Title: O-GalNAc glycosites in submandibular glands of female Galnt3 knockout versus wild-type mice

GalNAc-T3, encoded by Galnt3, is one of about twenty polypeptide GalNAc-transferases that start mucin-type O-glycosylation by adding GalNAc to serine or threonine. In humans, its loss causes hyperphosphatemic familial tumoral calcinosis because the phosphate hormone FGF23 is left underglycosylated. Here, O-glycopeptides from submandibular glands of six-month-old female knockout and wild-type mice were enriched, released with the O-glycoprotease OgpA, desialylated and quantified with TMT. Sites whose glycopeptides fall in the knockout are candidate GalNAc-T3 targets.

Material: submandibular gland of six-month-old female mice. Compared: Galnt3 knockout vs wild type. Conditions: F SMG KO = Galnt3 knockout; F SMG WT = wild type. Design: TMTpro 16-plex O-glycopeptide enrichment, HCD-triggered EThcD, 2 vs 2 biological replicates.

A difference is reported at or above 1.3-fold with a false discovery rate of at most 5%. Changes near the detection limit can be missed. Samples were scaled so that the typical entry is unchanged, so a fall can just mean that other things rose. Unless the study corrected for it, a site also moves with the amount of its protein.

Of 684 O-GalNAc glycosylation sites compared, 82 were higher and 138 lower in “F SMG KO” than in “F SMG WT”.

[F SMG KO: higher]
- Mansc1 T262 [Q9CR33]; 190x, 2/2 agree
- Galnt5 S245 [Q8C102]; 64x, 2/2 agree
- Agrn T875 [A2ASQ1]; 34x, 2/2 agree
- Cd44 T605 [P15379]; 11x, 2/2 agree
- App T366 [P12023]; 9.5x, 2/2 agree
- Plet1 S161 [Q8VEN2]; 9.4x, 2/2 agree
- Cd44 S563 [P15379]; 7.4x, 2/2 agree
- Mfsd6 T186 [Q8CBH5]; 5.4x, 2/2 agree
- Sdc1 T86 [P18828]; 4.7x, 2/2 agree
- Ptpra T64 [P18052]; 4x, 2/2 agree
- Muc19 T344 [Q6JHY2]; 4x, 2/2 agree
- Cd164 S131 [Q9R0L9]; 3.9x, 2/2 agree
- Plet1 S152 [Q8VEN2]; 3.8x, 2/2 agree
- Muc19 T258 [Q6JHY2]; 3.5x, 2/2 agree
- Sorl1 T1460 [O88307]; 3.4x, 2/2 agree
- Cd44 T199 [P15379]; 3.2x, 2/2 agree
- Smr3a T112 [Q61900]; 3.1x, 2/2 agree
- Cgref1 S165 [Q8R1U2]; 3.1x, 2/2 agree
- Mgat4a T81 [Q812G0]; 2.9x, 2/2 agree
- Cd164 T148 [Q9R0L9]; 2.4x, 2/2 agree
- Mansc1 S145 [Q9CR33]; 2.4x, 2/2 agree
- Prelp T39 [Q9JK53]; 2.4x, 2/2 agree
- Mfge8 T129 [P21956]; 2.3x, 2/2 agree
- Plet1 T155 [Q8VEN2]; 2.2x, 2/2 agree
- Agrn T1139 [A2ASQ1]; 2.2x, 2/2 agree
- Sdc1 T165 [P18828]; 2.1x, 2/2 agree
- Q9D8N1 T127 Uncharacterized protein C11orf24 homolog; 2.1x, 2/2 agree
- Agrn T926 [A2ASQ1]; 2.1x, 2/2 agree
- Prg4 T716 [Q9JM99]; 1.9x, 2/2 agree
- Agrn S931 [A2ASQ1]; 1.9x, 2/2 agree
- Adrb1 S41 [P34971]; 1.9x, 2/2 agree
- Tgoln1 T44 [Q62313]; 1.8x, 2/2 agree
- Smagp T7 [Q99KC7]; 1.8x, 2/2 agree
- Agrn S925 [A2ASQ1]; 1.8x, 2/2 agree
- Vgf S96 [Q0VGU4]; 1.8x, 2/2 agree
- Mmp19 T500 [Q9JHI0]; 1.8x, 2/2 agree
- Nrcam T633 [Q810U4]; 1.7x, 2/2 agree
- Muc19 T44 [Q6PZE0]; 1.7x, 2/2 agree
- Shisa5 S78 [Q9D7I0]; 1.7x, 2/2 agree
- Ptprn S414 [Q60673]; 1.7x, 2/2 agree
- Vcan T2860 [Q62059]; 1.6x, 2/2 agree
- Ginm1 T186 [Q91WR6]; 1.6x, 2/2 agree
- Golim4 S359 [Q8BXA1]; 1.6x, 2/2 agree
- Apob T3270 [E9Q414]; 1.6x, 2/2 agree
- Agrn S935 [A2ASQ1]; 1.6x, 2/2 agree
- Serping1 S109 [P97290]; 1.6x, 2/2 agree
- App T367 [P12023]; 1.5x, 2/2 agree
- Mgat5 T120 [Q8R4G6]; 1.5x, 2/2 agree
- Insr T763 [P15208]; 1.5x, 2/2 agree
- Cd248 T554 [Q91V98]; 1.5x, 2/2 agree
- Tpbg S42 [Q9Z0L0]; 1.5x, 2/2 agree
- Vcan T1898 [Q62059]; 1.5x, 2/2 agree
- Cd164 T52 [Q9R0L9]; 1.5x, 2/2 agree
- Prg4 T766 [Q9JM99]; 1.5x, 2/2 agree
- Plet1 T169 [Q8VEN2]; 1.5x, 2/2 agree
- Nid2 S368 [O88322]; 1.5x, 2/2 agree
- Cd248 T613 [Q91V98]; 1.5x, 2/2 agree
- Large2 S55 [Q5XPT3]; 1.5x, 2/2 agree
- Mfap2 T76 [P55002]; 1.4x, 2/2 agree
- Col15a1 T469 [O35206]; 1.4x, 2/2 agree
- Cxcl16 S143 [Q8BSU2]; 1.4x, 2/2 agree
- Itih4 S711 [A6X935]; 1.4x, 2/2 agree
- Cd44 T517 [P15379]; 1.4x, 2/2 agree
- Ptprn T434 [Q60673]; 1.4x, 2/2 agree
- Ptprz1 T626 [B9EKR1]; 1.4x, 2/2 agree
- Pdpn T53 [Q62011]; 1.4x, 2/2 agree
- Cd248 S594 [Q91V98]; 1.4x, 2/2 agree
- Serpind1 T83 [P49182]; 1.4x, 2/2 agree
- Adgrl2 T412 [Q8JZZ7]; 1.4x, 2/2 agree
- Emb T41 [P21995]; 1.4x, 2/2 agree
- Ltbp1 T861 [Q8CG19]; 1.3x, 2/2 agree
- Nid1 T348 [P10493]; 1.3x, 2/2 agree
- Cpd T225 [O89001]; 1.3x, 2/2 agree
- Agrn T57 [A2ASQ1]; 1.3x, 2/2 agree
- Vcan T3045 [Q62059]; 1.3x, 2/2 agree
- Prelp T52 [Q9JK53]; 1.3x, 2/2 agree
- Plxnb1 T705 [Q8CJH3]; 1.3x, 2/2 agree
- Igsf21 T251 [Q7TNR6]; 1.3x, 2/2 agree
- Col4a2 T263 [P08122]; 1.3x, 2/2 agree
- Vcan T1625 [Q62059]; 1.3x, 2/2 agree
- Erp44 T369 [Q9D1Q6]; 1.3x, 2/2 agree

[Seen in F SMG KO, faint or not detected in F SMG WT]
- Plet1 T202 [Q8VEN2]; 2/2 replicates

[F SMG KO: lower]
- Cd5 T221 [P13379]; 600x, 2/2 agree
- Cd44 T485 [P15379]; 390x, 2/2 agree
- Cd44 T475 [P15379]; 240x, 2/2 agree
- Cd44 T586 [P15379]; 190x, 2/2 agree
- Lman1 T385 [Q9D0F3]; 190x, 2/2 agree
- Cd44 S663 [P15379]; 160x, 2/2 agree
- Egfl7 T191 [Q9QXT5]; 160x, 2/2 agree
- Cd44 T626 [P15379]; 140x, 2/2 agree
- Ldlr T725 [P35951]; 120x, 2/2 agree
- Cd44 T614 [P15379]; 86x, 2/2 agree
- B4galt1 S100 [P15535]; 64x, 2/2 agree
- Lyve1 T144 [Q8BHC0]; 51x, 2/2 agree
- Cd44 T610 [P15379]; 38x, 2/2 agree
- Ptprc T135 [P06800]; 36x, 2/2 agree
- Q9D8N1 T114 Uncharacterized protein C11orf24 homolog; 36x, 2/2 agree
- Cd44 T433 [P15379]; 32x, 2/2 agree
- Erp44 S381 [Q9D1Q6]; 21x, 2/2 agree
- Lman1 S393 [Q9D0F3]; 19x, 2/2 agree
- Cd44 T562 [P15379]; 13x, 2/2 agree
- Cd44 T203 [P15379]; 11x, 2/2 agree
- Cpd S53 [O89001]; 10x, 2/2 agree
- Agrn T929 [A2ASQ1]; 9.5x, 2/2 agree
- Kct2 T150 [Q8K201]; 9x, 2/2 agree
- Mgat2 T385 [Q921V5]; 8.7x, 2/2 agree
- Qsox1 T652 [Q8BND5]; 8.6x, 2/2 agree
- Mydgf T30 [Q9CPT4]; 8.5x, 2/2 agree
- Mansc1 T163 [Q9CR33]; 7.9x, 2/2 agree
- Ptprc T140 [P06800]; 7.6x, 2/2 agree
- Muc19 S1346 [Q6PZE0]; 7.2x, 2/2 agree
- Muc19 S1303 [Q6PZE0]; 7.1x, 2/2 agree
- Cd44 T620 [P15379]; 7.1x, 2/2 agree
- Slc5a8 S498 [Q8BYF6]; 6.6x, 2/2 agree
- Sdc1 T89 [P18828]; 5.4x, 2/2 agree
- Cd44 T398 [P15379]; 5.4x, 2/2 agree
- App T663 [P12023]; 4.6x, 2/2 agree
- Lrrc8d S121 [Q8BGR2]; 4.6x, 2/2 agree
- Anpep T57 [P97449]; 4.4x, 2/2 agree
- Parm1 T73 [Q923D3]; 4.1x, 2/2 agree
- Prkcsh T344 [O08795]; 3.9x, 2/2 agree
- Cd44 T623 [P15379]; 3.8x, 2/2 agree
- Mucl2 T95 [P02815]; 3.5x, 2/2 agree
- Ginm1 T212 [Q91WR6]; 3.5x, 2/2 agree
- Prkcsh T287 [O08795]; 3.4x, 2/2 agree
- Tgoln1 T131 [Q62313]; 3.3x, 2/2 agree
- Cd44 T207 [P15379]; 3.3x, 2/2 agree
- Mia3 T1070 [Q8BI84]; 3x, 2/2 agree
- Anpep T61 [P97449]; 3x, 2/2 agree
- Hyou1 S634 [Q9JKR6]; 2.9x, 2/2 agree
- Mansc1 S175 [Q9CR33]; 2.9x, 2/2 agree
- Tgoln1 T146 [Q62313]; 2.8x, 2/2 agree
- Mia3 T1023 [Q8BI84]; 2.6x, 2/2 agree
- Erp44 T367 [Q9D1Q6]; 2.6x, 2/2 agree
- Ifi27l2a T62 [Q8R412]; 2.5x, 2/2 agree
- Bglap3 S57 [P54615]; 2.5x, 2/2 agree
- Anpep T49 [P97449]; 2.4x, 2/2 agree
- Creld2 T342 [Q9CYA0]; 2.4x, 2/2 agree
- Galnt3 T581 [P70419]; 2.4x, 2/2 agree
- Cpd T488 [O89001]; 2.3x, 2/2 agree
- Ergic2 T154 [Q9CR89]; 2.3x, 2/2 agree
- Yipf2 T294 [Q99LP8]; 2.3x, 2/2 agree
- Pla2g7 T425 [Q60963]; 2.3x, 2/2 agree
- Lrrc8d T103 [Q8BGR2]; 2.3x, 2/2 agree
- Slc2a12 T439 [Q8BFW9]; 2.3x, 2/2 agree
- Slc38a10 S429 [Q5I012]; 2.3x, 2/2 agree
- Smagp T15 [Q99KC7]; 2.3x, 2/2 agree
- Golm1 T250 [Q91XA2]; 2.2x, 2/2 agree
- P10404 S276 MLV-related proviral Env polyprotein; 2.2x, 2/2 agree
- Mansc1 T222 [Q9CR33]; 2.2x, 2/2 agree
- Nucb2 S408 [P81117]; 2.2x, 2/2 agree
- Cpd T113 [O89001]; 2.1x, 2/2 agree
- Tgoln1 S182 [Q62313]; 2.1x, 2/2 agree
- Dag1 T732 [Q62165]; 2.1x, 2/2 agree
- Tgoln1 S267 [Q62313]; 2x, 2/2 agree
- Mansc1 T308 [Q9CR33]; 2x, 2/2 agree
- Mucl2 T32 [P02815]; 2x, 2/2 agree
- App T371 [P12023]; 2x, 2/2 agree
- Tmco3 T151 [Q8BH01]; 2x, 2/2 agree
- Slc52a2 T181 [Q9D8F3]; 1.9x, 2/2 agree
- Tgoln1 T73 [Q62313]; 1.8x, 2/2 agree
- B4galt1 S101 [P15535]; 1.8x, 2/2 agree
- Selplg S263 [Q62170]; 1.8x, 2/2 agree
- Tgoln1 T88 [Q62313]; 1.8x, 2/2 agree
- Anpep T60 [P97449]; 1.8x, 2/2 agree
- Mfge8 T137 [P21956]; 1.8x, 2/2 agree
- Neo1 T465 [P97798]; 1.7x, 2/2 agree
- Tgoln1 S230 [Q62313]; 1.7x, 2/2 agree
- Slc38a10 T821 [Q5I012]; 1.7x, 2/2 agree
- Cx3cl1 S285 [O35188]; 1.7x, 2/2 agree
- Hyou1 T964 [Q9JKR6]; 1.7x, 2/2 agree
- Csf1 T415 [P07141]; 1.7x, 2/2 agree
- Kct2 S103 [Q8K201]; 1.7x, 2/2 agree
- Ptprg T653 [Q05909]; 1.7x, 2/2 agree
- Tgoln1 S79 [Q62313]; 1.7x, 2/2 agree
- Mgat4a T424 [Q812G0]; 1.7x, 2/2 agree
- Mansc1 T226 [Q9CR33]; 1.7x, 2/2 agree
- Qsox1 T563 [Q8BND5]; 1.7x, 2/2 agree
- Efcab14 T393 [Q8BGQ6]; 1.6x, 2/2 agree
- Sil1 T78 [Q9EPK6]; 1.6x, 2/2 agree
- Pik3ip1 S112 [Q7TMJ8]; 1.6x, 2/2 agree
- Orai3 T197 [Q6P8G8]; 1.6x, 2/2 agree
- Cspg4 T2200 [Q8VHY0]; 1.6x, 2/2 agree
- Muc13 T231 [P19467]; 1.6x, 2/2 agree
- Slc38a10 S636 [Q5I012]; 1.6x, 2/2 agree
- Tgoln1 S179 [Q62313]; 1.6x, 2/2 agree
- Slc38a10 S819 [Q5I012]; 1.6x, 2/2 agree
- Cspg4 S2208 [Q8VHY0]; 1.5x, 2/2 agree
- Cd99l2 T82 [Q8BIF0]; 1.5x, 2/2 agree
- Tgoln1 S266 [Q62313]; 1.5x, 2/2 agree
- Entpd6 T45 [Q3U0P5]; 1.5x, 2/2 agree
- Tgoln1 T178 [Q62313]; 1.5x, 2/2 agree
- Mrc1 T1220 [Q61830]; 1.5x, 2/2 agree
- St3gal4 T80 [Q91Y74]; 1.5x, 2/2 agree
- Lamp2 T192 [P17047]; 1.5x, 2/2 agree
- Erp44 S380 [Q9D1Q6]; 1.5x, 2/2 agree
- Mgat4a S84 [Q812G0]; 1.5x, 2/2 agree
- Tgoln1 T208 [Q62313]; 1.4x, 2/2 agree
- Cd248 T677 [Q91V98]; 1.4x, 2/2 agree
- Emcn T53 [Q9R0H2]; 1.4x, 2/2 agree
- Mansc1 T267 [Q9CR33]; 1.4x, 2/2 agree
- Apoe T304 [P08226]; 1.4x, 2/2 agree
- Mgat1 T102 [P27808]; 1.4x, 2/2 agree
- Lyve1 T212 [Q8BHC0]; 1.4x, 2/2 agree
- Slc5a8 T499 [Q8BYF6]; 1.4x, 2/2 agree
- Heg1 S388 [E9Q7X6]; 1.4x, 2/2 agree
- Smagp T24 [Q99KC7]; 1.4x, 2/2 agree
- Mgat4a T64 [Q812G0]; 1.3x, 2/2 agree
- Vwf T1468 [Q8CIZ8]; 1.3x, 2/2 agree
- Npdc1 T136 [Q64322]; 1.3x, 2/2 agree
- Fetub T295 [Q9QXC1]; 1.3x, 2/2 agree
- Mrc1 T936 [Q61830]; 1.3x, 2/2 agree
- Itih1 S648 [Q61702]; 1.3x, 2/2 agree
- Mgat1 T90 [P27808]; 1.3x, 2/2 agree
- Pomgnt1 T640 [Q91X88]; 1.3x, 2/2 agree
- Gnptab T657 [Q69ZN6]; 1.3x, 2/2 agree
- Slc38a10 T769 [Q5I012]; 1.3x, 2/2 agree
- Ldlr T67 [P35951]; 1.3x, 2/2 agree
- Col3a1 S93 [P08121]; 1.3x, 2/2 agree
- Vwf T1477 [Q8CIZ8]; 1.3x, 2/2 agree

Many sites on CD44 drop sharply (T485, T475, T586, S663, T626), as do sites on Ldlr, ERGIC-53 and Egfl7, while other sites on CD44 and agrin rise, so the effect is site-specific rather than protein-wide. The largest folds come from sites near the detection limit in one genotype, so their exact size is imprecise. Decreases on CD5 and CD45 (Ptprc), which are immune-cell proteins, could partly reflect how many immune cells each gland contained.